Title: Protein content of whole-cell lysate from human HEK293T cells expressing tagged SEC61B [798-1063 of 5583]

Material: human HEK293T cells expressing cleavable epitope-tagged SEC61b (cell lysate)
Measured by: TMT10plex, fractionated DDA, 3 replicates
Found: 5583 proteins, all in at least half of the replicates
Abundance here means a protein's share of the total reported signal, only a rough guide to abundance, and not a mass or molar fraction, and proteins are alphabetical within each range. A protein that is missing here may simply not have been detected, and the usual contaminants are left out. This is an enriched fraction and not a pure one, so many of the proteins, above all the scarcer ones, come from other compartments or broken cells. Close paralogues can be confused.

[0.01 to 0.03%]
gene name	protein	usual location
ABCD3	ATP-binding cassette sub-family D member 3	peroxisome
ABCF1	ATP-binding cassette sub-family F member 1	cytoplasm and nucleus
ACTR3	Actin-related protein 3	cytoplasm and cytoskeleton
AFDN	Afadin	cell junction and adherens junction
AFG3L2	Mitochondrial inner membrane m-AAA protease component AFG3L2	mitochondrion
AHCTF1	Protein ELYS	cytoplasm and nucleus
AHCYL2	Adenosylhomocysteinase 3	cytoplasm and microsome
AIMP1	Aminoacyl tRNA synthase complex-interacting multifunctional protein 1	nucleus and cytoplasm
AK2	Adenylate kinase 2, mitochondrial	mitochondrion
ANP32D	Acidic leucine-rich nuclear phosphoprotein 32 family member D	
AP1B1	AP-1 complex subunit beta-1	Golgi and cytoplasmic vesicle
AP1G1	AP-1 complex subunit gamma-1	Golgi and cytoplasmic vesicle
AP2A1	AP-2 complex subunit alpha-1	cell membrane and membrane
AP2B1	AP-2 complex subunit beta	cell membrane and membrane
AQR	RNA helicase aquarius	nucleus and nucleoplasm
ARF4	ADP-ribosylation factor 4	Golgi and membrane
ARPC2	Actin-related protein 2/3 complex subunit 2	cytoplasm and cytoskeleton
ATAD2	ATPase family AAA domain-containing protein 2	nucleus
ATAD3C	ATPase family AAA domain-containing protein 3C	
ATP5F1D	ATP synthase F(1) complex subunit delta, mitochondrial	mitochondrion
ATP6V1C1	V-type proton ATPase subunit C 1	cytoplasmic vesicle and secretory vesicle
ATP6V1F	V-type proton ATPase subunit F	cytoplasmic vesicle and secretory vesicle
ATXN2	Ataxin-2	cytoplasm
BAG5	BAG family molecular chaperone regulator 5	
BOP1	Ribosome biogenesis protein BOP1	nucleus and nucleolus
BUB3	Mitotic checkpoint protein BUB3	nucleus and chromosome
CAPZA1	F-actin-capping protein subunit alpha-1	cytoplasm and cytoskeleton
CAPZA2	F-actin-capping protein subunit alpha-2	
CBS	Cystathionine beta-synthase	cytoplasm and nucleus
CCDC47	PAT complex subunit CCDC47	endoplasmic reticulum and rough endoplasmic reticulum membrane
CDK16	Cyclin-dependent kinase 16	cytoplasm and cytoplasmic vesicle
CDK6	Cyclin-dependent kinase 6	cytoplasm and nucleus
CENPF	Centromere protein F	cytoplasm and perinuclear region
CEP170	Centrosomal protein of 170 kDa	cytoplasm and cytoskeleton
CFDP1	Craniofacial development protein 1	chromosome and centromere
CHD2	Chromodomain-helicase-DNA-binding protein 2	nucleus
CHD3	Chromodomain-helicase-DNA-binding protein 3	nucleus and pml body
CLTCL1	Clathrin heavy chain 2	cytoplasmic vesicle membrane and membrane
CNOT1	CCR4-NOT transcription complex subunit 1	cytoplasm and p-body
COPB1	Coatomer subunit beta	cytoplasm and Golgi
COX4I1	Cytochrome c oxidase subunit 4 isoform 1, mitochondrial	mitochondrion
COX5A	Cytochrome c oxidase subunit 5A, mitochondrial	mitochondrion
COX5B	Cytochrome c oxidase subunit 5B, mitochondrial	mitochondrion
CPNE3	Copine-3	nucleus and cytoplasm
CPT2	Carnitine O-palmitoyltransferase 2, mitochondrial	mitochondrion
CRNKL1	Crooked neck-like protein 1	nucleus
CTBP1	C-terminal-binding protein 1	cytoplasm and nucleus
CTBP2	C-terminal-binding protein 2	nucleus and synapse
CTPS2	CTP synthase 2	
CUL3	Cullin-3	nucleus and Golgi
CUL4A	Cullin-4A	
CYP51A1	Lanosterol 14-alpha demethylase	endoplasmic reticulum and microsome membrane
DAP3	Small ribosomal subunit protein mS29	mitochondrion
DCTN2	Dynactin subunit 2	cytoplasm and cytoskeleton
DDOST	Dolichyl-diphosphooligosaccharide--protein glycosyltransferase 48 kDa subunit	endoplasmic reticulum
DDX19B	ATP-dependent RNA helicase DDX19B	cytoplasm and nucleus
DDX42	ATP-dependent RNA helicase DDX42	cytoplasm and nucleus
DDX54	ATP-dependent RNA helicase DDX54	nucleus and nucleolus
DHFR	Dihydrofolate reductase	mitochondrion and cytoplasm
DNAJA1	DnaJ homolog subfamily A member 1	membrane and cytoplasm
DNAJB11	DnaJ homolog subfamily B member 11	endoplasmic reticulum
DNAJC13	DnaJ homolog subfamily C member 13	early endosome and early endosome membrane
DNM1L	Dynamin-1-like protein	cytoplasm and cytosol
DNM2	Dynamin-2	cytoplasm and cytoskeleton
DOCK7	Dedicator of cytokinesis protein 7	cell projection and axon
DPYSL2	Dihydropyrimidinase-related protein 2	cytoplasm and cytosol
DSG2	Desmoglein-2	cell membrane and cell junction
ECE1	Endothelin-converting enzyme 1	cell membrane
EEA1	Early endosome antigen 1	cytoplasm and early endosome membrane
EIF2S1	Eukaryotic translation initiation factor 2 subunit 1	cytoplasm and stress granule
EIF3H	Eukaryotic translation initiation factor 3 subunit H	cytoplasm
ENAH	Protein enabled homolog	cytoplasm and cytoskeleton
EPB41	Protein 4.1	cytoplasm and cytoskeleton
ESD	S-formylglutathione hydrolase	cytoplasm and cytoplasmic vesicle
ETF1	Eukaryotic peptide chain release factor subunit 1	cytoplasm
ETFDH	Electron transfer flavoprotein-ubiquinone oxidoreductase, mitochondrial	mitochondrion
FAF2	FAS-associated factor 2	cytoplasm and lipid droplet
FAM120A	Constitutive coactivator of PPAR-gamma-like protein 1	cytoplasm and cell membrane
FGFR2	Fibroblast growth factor receptor 2	cell membrane and Golgi
FGFR3	Fibroblast growth factor receptor 3	cell membrane and cytoplasmic vesicle
FLOT2	Flotillin-2	cell membrane and membrane
FSCN1	Fascin	cytoplasm and cytosol
FXR2	RNA-binding protein FXR2	cytoplasm and cytoplasmic ribonucleoprotein granule
GAPVD1	GTPase-activating protein and VPS9 domain-containing protein 1	membrane and endosome
GDI1	Rab GDP dissociation inhibitor alpha	cytoplasm and Golgi
GEMIN4	Gem-associated protein 4	cytoplasm and nucleus
GFM1	Elongation factor G, mitochondrial	mitochondrion
GRSF1	G-rich sequence factor 1	mitochondrion and cytoplasm
GSPT1	Eukaryotic peptide chain release factor GTP-binding subunit ERF3A	
GTF3C1	General transcription factor 3C polypeptide 1	nucleus
H1-10	Histone H1.10	nucleus and chromosome
HADH	Hydroxyacyl-coenzyme A dehydrogenase, mitochondrial	mitochondrion
HELLS	Lymphoid-specific helicase	nucleus
HK1	Hexokinase-1	mitochondrion and cytoplasm
HMOX2	Heme oxygenase 2	microsome membrane and endoplasmic reticulum
HNRNPF	Heterogeneous nuclear ribonucleoprotein F	nucleus and nucleoplasm
HNRNPH2	Heterogeneous nuclear ribonucleoprotein H2	nucleus and nucleoplasm
HNRNPUL1	Heterogeneous nuclear ribonucleoprotein U-like protein 1	nucleus
HP1BP3	Heterochromatin protein 1-binding protein 3	nucleus and chromosome
IDE	Insulin-degrading enzyme	cytoplasm and cytosol
IMPDH1	Inosine-5'-monophosphate dehydrogenase 1	cytoplasm and nucleus
IPO7	Importin-7	cytoplasm and nucleus
ITPR2	Inositol 1,4,5-trisphosphate-gated calcium channel ITPR2	endoplasmic reticulum and cytoplasmic vesicle
KIF20B	Kinesin-like protein KIF20B	nucleus and cytoplasm
KIF2A	Kinesin-like protein KIF2A	cytoplasm and cytoskeleton
KLC1	Kinesin light chain 1	cell projection and growth cone
KPNA1	Importin subunit alpha-5	cytoplasm and nucleus
KRI1	Protein KRI1 homolog	
LAMC1	Laminin subunit gamma-1	secreted and extracellular space
LIMA1	LIM domain and actin-binding protein 1	cytoplasm and cell junction
LRPAP1	Alpha-2-macroglobulin receptor-associated protein	rough endoplasmic reticulum lumen and endoplasmic reticulum
LRRC47	Leucine-rich repeat-containing protein 47	
LRRC59	Leucine-rich repeat-containing protein 59	microsome membrane and endoplasmic reticulum
LYN	Tyrosine-protein kinase Lyn	cell membrane and nucleus
MAD1L1	Mitotic spindle assembly checkpoint protein MAD1	nucleus and chromosome
MAPRE1	Microtubule-associated protein RP/EB family member 1	cytoplasm and cytoskeleton
MCCC2	Methylcrotonoyl-CoA carboxylase beta chain, mitochondrial	mitochondrion
ME2	NAD-dependent malic enzyme, mitochondrial	mitochondrion
MFN2	Mitofusin-2	mitochondrion
MOV10	Helicase MOV-10	cytoplasm and p-body
MRPL24	Large ribosomal subunit protein uL24m	mitochondrion
MRPS15	Small ribosomal subunit protein uS15m	mitochondrion
MRPS2	Small ribosomal subunit protein uS2m	mitochondrion
MRPS5	Small ribosomal subunit protein uS5m	mitochondrion
MTOR	Serine/threonine-protein kinase mTOR	lysosome and endoplasmic reticulum
MTPN	Myotrophin	cytoplasm and nucleus
MTX1	Metaxin-1	membrane and mitochondrion
MYDGF	Myeloid-derived growth factor	secreted and endoplasmic reticulum
NAA35	N-alpha-acetyltransferase 35, NatC auxiliary subunit	cytoplasm
NAP1L1	Nucleosome assembly protein 1-like 1	nucleus and melanosome
NARS1	Asparagine--tRNA ligase, cytoplasmic	cytoplasm
NCAPD2	Condensin complex subunit 1	nucleus and cytoplasm
NCLN	BOS complex subunit NCLN	endoplasmic reticulum
NDUFS3	NADH dehydrogenase [ubiquinone] iron-sulfur protein 3, mitochondrial	mitochondrion
NEFL	Neurofilament light polypeptide	cell projection and axon
NEFM	Neurofilament medium polypeptide	cytoplasm and cytoskeleton
NOC4L	Nucleolar complex protein 4 homolog	nucleus and nucleolus
NOM1	Nucleolar MIF4G domain-containing protein 1	nucleus and nucleolus
NPTN	Neuroplastin	cell membrane and postsynaptic density
NSDHL	Sterol-4-alpha-carboxylate 3-dehydrogenase, decarboxylating	endoplasmic reticulum and lipid droplet
NSFL1C	NSFL1 cofactor p47	nucleus and Golgi
NUP133	Nuclear pore complex protein Nup133	nucleus and nuclear pore complex
NUP155	Nuclear pore complex protein Nup155	nucleus and nuclear pore complex
NUP98	Nuclear pore complex protein Nup98-Nup96	nucleus and nuclear pore complex
OTUB1	Ubiquitin thioesterase OTUB1	cytoplasm
P4HA1	Prolyl 4-hydroxylase subunit alpha-1	endoplasmic reticulum
PACSIN2	Protein kinase C and casein kinase substrate in neurons protein 2	cytoplasm and cytoskeleton
PCBP1	Poly(rC)-binding protein 1	nucleus and cytoplasm
PCNT	Pericentrin	cytoplasm and cytoskeleton
PFN2	Profilin-2	cytoplasm and cytoskeleton
PGRMC1	Membrane-associated progesterone receptor component 1	microsome membrane and smooth endoplasmic reticulum membrane
PLOD1	Procollagen-lysine,2-oxoglutarate 5-dioxygenase 1	rough endoplasmic reticulum membrane
PMPCA	Mitochondrial-processing peptidase subunit alpha	mitochondrion
PNO1	RNA-binding protein PNO1	nucleus and nucleolus
POLD1	DNA polymerase delta catalytic subunit	nucleus
POLE	DNA polymerase epsilon catalytic subunit A	nucleus
POLR3A	DNA-directed RNA polymerase III subunit RPC1	nucleus and cytoplasm
PPA1	Inorganic pyrophosphatase	cytoplasm
PPAN	Suppressor of SWI4 1 homolog	nucleus and nucleolus
PPP2CA	Serine/threonine-protein phosphatase 2A catalytic subunit alpha isoform	cytoplasm and nucleus
PPP5C	Serine/threonine-protein phosphatase 5	nucleus and cytoplasm
PRMT5	Protein arginine N-methyltransferase 5	cytoplasm and nucleus
PRPS1	Ribose-phosphate pyrophosphokinase 1	
PRPS2	Ribose-phosphate pyrophosphokinase 2	
PSMA4	Proteasome subunit alpha type-4	cytoplasm and nucleus
PSMA6	Proteasome subunit alpha type-6	cytoplasm and nucleus
PSMA7	Proteasome subunit alpha type-7	cytoplasm and nucleus
PSMB1	Proteasome subunit beta type-1	cytoplasm and nucleus
PSMB2	Proteasome subunit beta type-2	cytoplasm and nucleus
PSMB5	Proteasome subunit beta type-5	cytoplasm and nucleus
PSMC5	26S proteasome regulatory subunit 8	cytoplasm and nucleus
PSMD12	26S proteasome non-ATPase regulatory subunit 12	
PSMD7	26S proteasome non-ATPase regulatory subunit 7	
PUM1	Pumilio homolog 1	cytoplasm and p-body
RAB2A	Ras-related protein Rab-2A	endoplasmic reticulum and melanosome
RAB6B	Ras-related protein Rab-6B	Golgi and endoplasmic reticulum
RAD18	E3 ubiquitin-protein ligase RAD18	nucleus and cytoplasm
RAD50	DNA repair protein RAD50	nucleus and chromosome
RAP1A	Ras-related protein Rap-1A	cell membrane and cytoplasm
RAP1B	Ras-related protein Rap-1b	cell membrane and cytoplasm
RBM19	Probable RNA-binding protein 19	nucleus and nucleolus
RBM22	Pre-mRNA-splicing factor RBM22	nucleus and cytoplasm
RBM39	RNA-binding protein 39	nucleus
RECQL5	ATP-dependent DNA helicase Q5	nucleus and nucleoplasm
RFC1	Replication factor C subunit 1	nucleus
RGPD5	RANBP2-like and GRIP domain-containing protein 5/6	cytoplasm
RHOA	Transforming protein RhoA	cell membrane and cytoplasm
RPF2	Ribosome production factor 2 homolog	nucleus and nucleolus
RPL30	Large ribosomal subunit protein eL30	cytoplasm
RPL36	Large ribosomal subunit protein eL36	cytoplasm and cytosol
RPL9	Large ribosomal subunit protein uL6	cytoplasm
RPS15	Small ribosomal subunit protein uS19	cytoplasm
RPS25	Small ribosomal subunit protein eS25	cytoplasm
RPS6KA3	Ribosomal protein S6 kinase alpha-3	nucleus and cytoplasm
RUFY1	RUN and FYVE domain-containing protein 1	early endosome membrane
SAFB	Scaffold attachment factor B1	nucleus
SEC22B	Vesicle-trafficking protein SEC22b	endoplasmic reticulum and Golgi
SEC23A	Protein transport protein Sec23A	cytoplasmic vesicle and copii-coated vesicle membrane
SEC23B	Protein transport protein Sec23B	cytoplasmic vesicle and copii-coated vesicle membrane
SEC23IP	SEC23-interacting protein	cytoplasmic vesicle and copii-coated vesicle membrane
SEC62	Translocation protein SEC62	endoplasmic reticulum
SEPTIN8	Septin-8	cytoplasm and cytoskeleton
SGPL1	Sphingosine-1-phosphate lyase 1	endoplasmic reticulum
SLC25A24	Mitochondrial adenyl nucleotide antiporter SLC25A24	mitochondrion
SMARCC1	SWI/SNF complex subunit SMARCC1	nucleus and cytoplasm
SMC6	Structural maintenance of chromosomes protein 6	nucleus and chromosome
SNTB2	Beta-2-syntrophin	membrane and cytoplasmic vesicle
SNW1	SNW domain-containing protein 1	nucleus
SPCS2	Signal peptidase complex subunit 2	endoplasmic reticulum
SPECC1L	Cytospin-A	cytoplasm and cytoskeleton
SPTBN2	Spectrin beta chain, non-erythrocytic 2	cytoplasm and cytoskeleton
SPTLC1	Serine palmitoyltransferase 1	endoplasmic reticulum
SRP72	Signal recognition particle subunit SRP72	cytoplasm and endoplasmic reticulum
SRPRB	Signal recognition particle receptor subunit beta	endoplasmic reticulum
SRSF10	Serine/arginine-rich splicing factor 10	nucleus and cytoplasm
STAU2	Double-stranded RNA-binding protein Staufen homolog 2	cytoplasm and nucleus
STT3B	Dolichyl-diphosphooligosaccharide--protein glycosyltransferase subunit STT3B	endoplasmic reticulum
STX3	Syntaxin-3	apical cell membrane and nucleus
SUCLA2	Succinate--CoA ligase [ADP-forming] subunit beta, mitochondrial	mitochondrion
SUCLG1	Succinate--CoA ligase [ADP/GDP-forming] subunit alpha, mitochondrial	mitochondrion
SUCLG2	Succinate--CoA ligase [GDP-forming] subunit beta, mitochondrial	mitochondrion
SYNE2	Nesprin-2	nucleus and sarcoplasmic reticulum membrane
TAGLN2	Transgelin-2	
TCERG1	Transcription elongation regulator 1	nucleus
THOP1	Thimet oligopeptidase	cytoplasm
TMF1	TATA element modulatory factor	cytoplasm and nucleus
TMOD3	Tropomodulin-3	cytoplasm and cytoskeleton
TMTC3	Protein O-mannosyl-transferase TMTC3	membrane and endoplasmic reticulum
TOR1AIP1	Torsin-1A-interacting protein 1	nucleus
TPM1	Tropomyosin alpha-1 chain	cytoplasm and cytoskeleton
TPP2	Tripeptidyl-peptidase 2	cytoplasm and nucleus
TRAPPC3	Trafficking protein particle complex subunit 3	Golgi and endoplasmic reticulum
TRMT112	Multifunctional methyltransferase subunit TRM112-like protein	nucleus and nucleoplasm
TRNT1	CCA tRNA nucleotidyltransferase 1, mitochondrial	mitochondrion and cytoplasm
TSR1	Pre-rRNA-processing protein TSR1 homolog	nucleus and nucleolus
UQCRC2	Cytochrome b-c1 complex subunit 2, mitochondrial	mitochondrion
USO1	General vesicular transport factor p115	cytoplasm and cytosol
USP9X	Ubiquitin carboxyl-terminal hydrolase 9X	cytoplasm and cytosol
UTRN	Utrophin	postsynaptic cell membrane and cytoplasm
VPS13C	Intermembrane lipid transfer protein VPS13C	mitochondrion and lipid droplet
VPS35	Vacuolar protein sorting-associated protein 35	cytoplasm and membrane
VRK1	Serine/threonine-protein kinase VRK1	nucleus and cytoplasm
WARS1	Tryptophan--tRNA ligase, cytoplasmic	cytoplasm
WDR12	Ribosome biogenesis protein WDR12	nucleus and nucleolus
WDR36	WD repeat-containing protein 36	nucleus and nucleolus
WDR82	WD repeat-containing protein 82	nucleus and chromosome
WNK3	Serine/threonine-protein kinase WNK3	cytoplasm
XPNPEP3	Xaa-Pro aminopeptidase 3	mitochondrion and cytoplasm
YARS2	Tyrosine--tRNA ligase, mitochondrial	mitochondrion
YBX1	Y-box-binding protein 1	cytoplasm and nucleus
YLPM1	YLP motif-containing protein 1	nucleus
YTHDF2	YTH domain-containing family protein 2	cytoplasm and cytosol
YTHDF3	YTH domain-containing family protein 3	cytoplasm and cytosol
ZC3H11A	Zinc finger CCCH domain-containing protein 11A	nucleus
ZC3H15	Zinc finger CCCH domain-containing protein 15	cytoplasm and nucleus
ZC3H18	Zinc finger CCCH domain-containing protein 18	nucleus
ZFR	Zinc finger RNA-binding protein	nucleus and cytoplasm
ZMAT2	Zinc finger matrin-type protein 2	nucleus
ZNF267	Zinc finger protein 267	nucleus
ZNF28	Zinc finger protein 28	nucleus
ZNF45	Zinc finger protein 45	nucleus
ZNF468	Zinc finger protein 468	nucleus
ZNF616	Zinc finger protein 616	nucleus
ZNF765	Zinc finger protein 765	nucleus
ZNF768	Zinc finger protein 768	nucleus and chromosome
ZNF791	Zinc finger protein 791	nucleus